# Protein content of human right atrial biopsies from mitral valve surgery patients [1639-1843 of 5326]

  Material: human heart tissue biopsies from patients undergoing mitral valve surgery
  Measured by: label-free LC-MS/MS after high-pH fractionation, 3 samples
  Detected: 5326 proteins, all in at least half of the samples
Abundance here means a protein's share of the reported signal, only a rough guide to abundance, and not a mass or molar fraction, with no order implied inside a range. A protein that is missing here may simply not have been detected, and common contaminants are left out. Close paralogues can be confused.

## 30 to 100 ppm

| gene name | protein id | description |
| --- | --- | --- |
| AC011455.3 | ENSP00000472465 | Serine--tRNA ligase, mitochondrial |
| AC136616.2 | ENSP00000479675 |  |
| ACP1 | P24666 | Low molecular weight phosphotyrosine protein phosphatase |
| ACSL4 | O60488 | Long-chain-fatty-acid--CoA ligase 4 |
| ACSS2 | Q9NR19 | Acetyl-coenzyme A synthetase, cytoplasmic |
| ACTBL2 | Q562R1 | Beta-actin-like protein 2 |
| ACTR1B | P42025 | Beta-centractin |
| ADA | P00813 | Adenosine deaminase |
| ADSL | P30566 | Adenylosuccinate lyase |
| AHNAK2 | Q8IVF2 | Protein AHNAK2 |
| AIMP2 | Q13155 | Aminoacyl tRNA synthase complex-interacting multifunctional protein 2 |
| AKAP1 | Q92667 | A-kinase anchor protein 1, mitochondrial |
| ALDH18A1 | P54886 | Delta-1-pyrroline-5-carboxylate synthase |
| ANP32B | Q92688 | Acidic leucine-rich nuclear phosphoprotein 32 family member B |
| AP2A2 | O94973 | AP-2 complex subunit alpha-2 |
| ARHGAP35 | ENSP00000385720 | Rho GTPase activating protein 35 |
| ARMC1 | Q9NVT9 | Armadillo repeat-containing protein 1 |
| ARPC5L | Q9BPX5 | Actin-related protein 2/3 complex subunit 5-like protein |
| ATL3 | Q6DD88 | Atlastin-3 |
| ATP6V1E1 | P36543 | V-type proton ATPase subunit E 1 |
| ATPAF2 | Q8N5M1 | ATP synthase mitochondrial F1 complex assembly factor 2 |
| BANF1 | O75531 | Barrier-to-autointegration factor |
| BCKDK | O14874 | Branched-chain alpha-ketoacid dehydrogenase kinase |
| BRK1 | Q8WUW1 | Protein BRICK1 |
| C12orf57 | Q99622 | Protein C10 |
| C1QB | ENSP00000313967 | complement component 1, q subcomponent, B chain |
| CA4 | P22748 | Carbonic anhydrase 4 |
| CACYBP | Q9HB71 | Calcyclin-binding protein |
| CARHSP1 | Q9Y2V2 | Calcium-regulated heat-stable protein 1 |
| CBR3 | O75828 | Carbonyl reductase [NADPH] 3 |
| CCAR1 | Q8IX12 | Cell division cycle and apoptosis regulator protein 1 |
| CCDC90B | Q9GZT6 | Coiled-coil domain-containing protein 90B, mitochondrial |
| CD109 | Q6YHK3 | CD109 antigen |
| CD14 | P08571 | Monocyte differentiation antigen CD14 |
| CD163 | Q86VB7 | Scavenger receptor cysteine-rich type 1 protein M130 |
| CD44 | P16070 | CD44 antigen |
| CD99 | P14209 | CD99 antigen |
| CES2 | O00748 | Cocaine esterase |
| CFD | P00746 | Complement factor D |
| CIAPIN1 | Q6FI81 | Anamorsin |
| CIRBP | ENSP00000466897 | cold inducible RNA binding protein |
| CKAP5 | Q14008 | Cytoskeleton-associated protein 5 |
| CLIC2 | O15247 | Chloride intracellular channel protein 2 |
| CLUH | O75153 | Clustered mitochondria protein homolog |
| CMAS | Q8NFW8 | N-acylneuraminate cytidylyltransferase |
| COL1A2 | P08123 | Collagen alpha-2(I) chain |
| COL28A1 | Q2UY09 | Collagen alpha-1(XXVIII) chain |
| COPS7A | Q9UBW8 | COP9 signalosome complex subunit 7a |
| CPPED1 | Q9BRF8 | Serine/threonine-protein phosphatase CPPED1 |
| CTSZ | Q9UBR2 | Cathepsin Z |
| CUL1 | Q13616 | Cullin-1 |
| CUTA | O60888 | Protein CutA |
| CYBRD1 | Q53TN4 | Plasma membrane ascorbate-dependent reductase CYBRD1 |
| DCTN3 | O75935 | Dynactin subunit 3 |
| DDX6 | P26196 | Probable ATP-dependent RNA helicase DDX6 |
| DMAC2L | Q99766 | ATP synthase subunit s, mitochondrial |
| DNAJA3 | Q96EY1 | DnaJ homolog subfamily A member 3, mitochondrial |
| DNAJC8 | O75937 | DnaJ homolog subfamily C member 8 |
| DNPH1 | O43598 | 5-hydroxymethyl-dUMP N-hydrolase |
| DST | ENSP00000307959 | dystonin |
| EARS2 | Q5JPH6 | Nondiscriminating glutamyl-tRNA synthetase EARS2, mitochondrial |
| EIF2S2 | P20042 | Eukaryotic translation initiation factor 2 subunit 2 |
| EIF3D | O15371 | Eukaryotic translation initiation factor 3 subunit D |
| EIF3F | O00303 | Eukaryotic translation initiation factor 3 subunit F |
| EIF3H | O15372 | Eukaryotic translation initiation factor 3 subunit H |
| EIF3K | Q9UBQ5 | Eukaryotic translation initiation factor 3 subunit K |
| EIF4B | ENSP00000388806 | eukaryotic translation initiation factor 4B |
| EIF5AL1 | Q6IS14 | Eukaryotic translation initiation factor 5A-1-like |
| EMC1 | Q8N766 | ER membrane protein complex subunit 1 |
| EML1 | O00423 | Echinoderm microtubule-associated protein-like 1 |
| ENDOG | Q14249 | Endonuclease G, mitochondrial |
| ERH | P84090 | Enhancer of rudimentary homolog |
| ESYT2 | ENSP00000251527 | extended synaptotagmin-like protein 2 |
| EVI5L | Q96CN4 | EVI5-like protein |
| FAM114A2 | Q9NRY5 | Protein FAM114A2 |
| FAM120A | Q9NZB2 | Constitutive coactivator of PPAR-gamma-like protein 1 |
| FAM136A | Q96C01 | Protein FAM136A |
| FHIT | P49789 | Bis(5'-adenosyl)-triphosphatase |
| FKBP8 | Q14318 | Peptidyl-prolyl cis-trans isomerase FKBP8 |
| GALK1 | P51570 | Galactokinase |
| GGT5 | P36269 | Glutathione hydrolase 5 proenzyme |
| GLIPR2 | Q9H4G4 | Golgi-associated plant pathogenesis-related protein 1 |
| GLRX3 | O76003 | Glutaredoxin-3 |
| GNPDA2 | Q8TDQ7 | Glucosamine-6-phosphate deaminase 2 |
| HDDC2 | Q7Z4H3 | 5'-deoxynucleotidase HDDC2 |
| HLA-B | P01889 | HLA class I histocompatibility antigen, B alpha chain |
| HNRNPA0 | Q13151 | Heterogeneous nuclear ribonucleoprotein A0 |
| IGF2R | P11717 | Cation-independent mannose-6-phosphate receptor |
| ILF2 | Q12905 | Interleukin enhancer-binding factor 2 |
| IPO5 | O00410 | Importin-5 |
| ISCA2 | Q86U28 | Iron-sulfur cluster assembly 2 homolog, mitochondrial |
| ITGA2B | P08514 | Integrin alpha-IIb |
| ITGA6 | P23229 | Integrin alpha-6 |
| LAMTOR3 | Q9UHA4 | Ragulator complex protein LAMTOR3 |
| LGALSL | Q3ZCW2 | Galectin-related protein |
| LMAN2 | Q12907 | Vesicular integral-membrane protein VIP36 |
| LRBA | P50851 | Lipopolysaccharide-responsive and beige-like anchor protein |
| MANF | P55145 | Mesencephalic astrocyte-derived neurotrophic factor |
| MAP3K20 | Q9NYL2 | Mitogen-activated protein kinase kinase kinase 20 |
| MAPK3 | P27361 | Mitogen-activated protein kinase 3 |
| MAPT | ENSP00000340820 | microtubule-associated protein tau |
| MARS1 | P56192 | Methionine--tRNA ligase, cytoplasmic |
| METAP2 | P50579 | Methionine aminopeptidase 2 |
| MFF | Q9GZY8 | Mitochondrial fission factor |
| MMAB | Q96EY8 | Corrinoid adenosyltransferase MMAB |
| MRPL1 | Q9BYD6 | Large ribosomal subunit protein uL1m |
| MRPL3 | P09001 | Large ribosomal subunit protein uL3m |
| MRPS17 | Q9Y2R5 | Small ribosomal subunit protein uS17m |
| MRPS25 | P82663 | Small ribosomal subunit protein mS25 |
| MRPS26 | Q9BYN8 | Small ribosomal subunit protein mS26 |
| MRPS6 | P82932 | Small ribosomal subunit protein bS6m |
| MTDH | Q86UE4 | Protein LYRIC |
| MXRA7 | P84157 | Matrix-remodeling-associated protein 7 |
| MYO18B | Q8IUG5 | Unconventional myosin-XVIIIb |
| NAA15 | Q9BXJ9 | N-alpha-acetyltransferase 15, NatA auxiliary subunit |
| NADK2 | Q4G0N4 | NAD kinase 2, mitochondrial |
| NAPG | Q99747 | Gamma-soluble NSF attachment protein |
| NASP | P49321 | Nuclear autoantigenic sperm protein |
| NCEH1 | ENSP00000442464 | neutral cholesterol ester hydrolase 1 |
| NDUFA1 | O15239 | NADH dehydrogenase [ubiquinone] 1 alpha subcomplex subunit 1 |
| NDUFAF5 | Q5TEU4 | Arginine-hydroxylase NDUFAF5, mitochondrial |
| NDUFAF6 | Q330K2 | NADH dehydrogenase (ubiquinone) complex I, assembly factor 6 |
| NDUFV3 | P56181 | NADH dehydrogenase [ubiquinone] flavoprotein 3, mitochondrial |
| NEK7 | Q8TDX7 | Serine/threonine-protein kinase Nek7 |
| NEK9 | Q8TD19 | Serine/threonine-protein kinase Nek9 |
| NFU1 | Q9UMS0 | NFU1 iron-sulfur cluster scaffold homolog, mitochondrial |
| NME3 | Q13232 | Nucleoside diphosphate kinase 3 |
| NRP1 | O14786 | Neuropilin-1 |
| OSBP | P22059 | Oxysterol-binding protein 1 |
| OXSR1 | O95747 | Serine/threonine-protein kinase OSR1 |
| PBXIP1 | Q96AQ6 | Pre-B-cell leukemia transcription factor-interacting protein 1 |
| PCYT1A | P49585 | Choline-phosphate cytidylyltransferase A |
| PDLIM7 | Q9NR12 | PDZ and LIM domain protein 7 |
| PECAM1 | P16284 | Platelet endothelial cell adhesion molecule |
| PEPD | P12955 | Xaa-Pro dipeptidase |
| PFAS | O15067 | Phosphoribosylformylglycinamidine synthase |
| PICALM | Q13492 | Phosphatidylinositol-binding clathrin assembly protein |
| PITPNA | Q00169 | Phosphatidylinositol transfer protein alpha isoform |
| PLAA | Q9Y263 | Phospholipase A-2-activating protein |
| PML | P29590 | Protein PML |
| POFUT1 | Q9H488 | GDP-fucose protein O-fucosyltransferase 1 |
| POR | P16435 | NADPH--cytochrome P450 reductase |
| PPP1R2 | P41236 | Protein phosphatase inhibitor 2 |
| PRKAB2 | O43741 | 5'-AMP-activated protein kinase subunit beta-2 |
| PTGIS | Q16647 | Prostacyclin synthase |
| PTGR3 | Q8N4Q0 | Prostaglandin reductase 3 |
| PTMA | P06454 | Prothymosin alpha |
| PYGL | P06737 | Glycogen phosphorylase, liver form |
| PYURF | Q96I23 | Protein preY, mitochondrial |
| RAB12 | ENSP00000331748 | RAB12, member RAS oncogene family |
| RAB18 | Q9NP72 | Ras-related protein Rab-18 |
| RBBP7 | Q16576 | Histone-binding protein RBBP7 |
| RBM3 | P98179 | RNA-binding protein 3 |
| RNPEP | Q9H4A4 | Aminopeptidase B |
| ROMO1 | P60602 | Reactive oxygen species modulator 1 |
| RPL35 | P42766 | Large ribosomal subunit protein uL29 |
| RPL38 | P63173 | Large ribosomal subunit protein eL38 |
| RPS21 | P63220 | Small ribosomal subunit protein eS21 |
| SCARB2 | Q14108 | Lysosome membrane protein 2 |
| SEC24C | P53992 | Protein transport protein Sec24C |
| SEPTIN8 | Q92599 | Septin-8 |
| SERPINA4 | P29622 | Kallistatin |
| SERPINA7 | P05543 | Thyroxine-binding globulin |
| SERPINB9 | P50453 | Serpin B9 |
| SFXN3 | ENSP00000224807 | sideroflexin 3 |
| SH3BP5L | Q7L8J4 | SH3 domain-binding protein 5-like |
| SLC30A9 | Q6PML9 | Proton-coupled zinc antiporter SLC30A9, mitochondrial |
| SNRPD2 | P62316 | Small nuclear ribonucleoprotein Sm D2 |
| SNRPD3 | P62318 | Small nuclear ribonucleoprotein Sm D3 |
| SNX12 | Q9UMY4 | Sorting nexin-12 |
| SPAG9 | O60271 | C-Jun-amino-terminal kinase-interacting protein 4 |
| SRPRB | Q9Y5M8 | Signal recognition particle receptor subunit beta |
| SRSF2 | Q01130 | Serine/arginine-rich splicing factor 2 |
| STK38L | Q9Y2H1 | Serine/threonine-protein kinase 38-like |
| STRN | O43815 | Striatin |
| STX7 | O15400 | Syntaxin-7 |
| STXBP1 | P61764 | Syntaxin-binding protein 1 |
| SYNE1 | Q8NF91 | Nesprin-1 |
| SYNE2 | Q8WXH0 | Nesprin-2 |
| TARDBP | Q13148 | TAR DNA-binding protein 43 |
| TAX1BP3 | O14907 | Tax1-binding protein 3 |
| TIMM21 | Q9BVV7 | Mitochondrial import inner membrane translocase subunit Tim21 |
| TMEM143 | Q96AN5 | Transmembrane protein 143 |
| TMOD3 | Q9NYL9 | Tropomodulin-3 |
| TNPO1 | Q92973 | Transportin-1 |
| TNS3 | Q68CZ2 | Tensin-3 |
| TOLLIP | Q9H0E2 | Toll-interacting protein |
| TOMM40 | O96008 | Mitochondrial import receptor subunit TOM40 homolog |
| TRIOBP | ENSP00000384312 | TRIO and F-actin binding protein |
| TRIP6 | Q15654 | Thyroid receptor-interacting protein 6 |
| TSFM | P43897 | Elongation factor Ts, mitochondrial |
| TSN | Q15631 | Translin |
| TSNAX | Q99598 | Translin-associated protein X |
| UBE2I | P63279 | SUMO-conjugating enzyme UBC9 |
| UBE2M | P61081 | NEDD8-conjugating enzyme Ubc12 |
| UBE2V1 | Q13404 | Ubiquitin-conjugating enzyme E2 variant 1 |
| UBQLN1 | Q9UMX0 | Ubiquilin-1 |
| UCHL5 | Q9Y5K5 | Ubiquitin carboxyl-terminal hydrolase isozyme L5 |
| UFD1 | Q92890 | Ubiquitin recognition factor in ER-associated degradation protein 1 |
| UGDH | O60701 | UDP-glucose 6-dehydrogenase |
| UPF1 | Q92900 | Regulator of nonsense transcripts 1 |
| USP47 | Q96K76 | Ubiquitin carboxyl-terminal hydrolase 47 |
| VAMP3 | Q15836 | Vesicle-associated membrane protein 3 |
| VTA1 | Q9NP79 | Vacuolar protein sorting-associated protein VTA1 homolog |
| WDR37 | Q9Y2I8 | WD repeat-containing protein 37 |